== Daphnia magna Dihydrolipoyl dehydrogenase (APZ42_022926) ==

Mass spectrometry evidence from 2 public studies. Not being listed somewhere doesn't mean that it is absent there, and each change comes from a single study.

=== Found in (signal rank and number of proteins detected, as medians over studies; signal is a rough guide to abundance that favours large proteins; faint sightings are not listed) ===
- whole body | rank 320 of 4400 (1 study)
- gut | rank 450 of 5000 (1 study)
- whole organism | rank 420 of 2300 (1 study)